Title: MWD22.17 (At5g51220), Arabidopsis thaliana

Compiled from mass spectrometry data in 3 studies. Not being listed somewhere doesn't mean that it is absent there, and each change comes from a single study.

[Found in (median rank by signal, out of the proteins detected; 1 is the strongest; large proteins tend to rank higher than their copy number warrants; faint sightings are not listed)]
  whole plant; #3100 of 10000 (1 study)
  seed; #4400 of 7800 (1 study)

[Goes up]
  whole Arabidopsis thaliana plants | var1-1 mutant vs wild type, under cold stress at 12 °C | 6.5× (n=3)